## NPEPL1 – Aminopeptidase like 1, Oryctolagus cuniculus [G1T364]

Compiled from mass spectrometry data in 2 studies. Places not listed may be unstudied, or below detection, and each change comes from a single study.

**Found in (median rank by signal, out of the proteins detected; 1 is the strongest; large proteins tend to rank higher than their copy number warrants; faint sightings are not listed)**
* liver	no. 670 of 1100 (1 study)
* liver (Oryctolagus cuniculus with Rabbit haemorrhagic disease virus)	no. 800 of 1200 (1 study)
* heart left ventricle	no. 2500 of 4300 (1 study)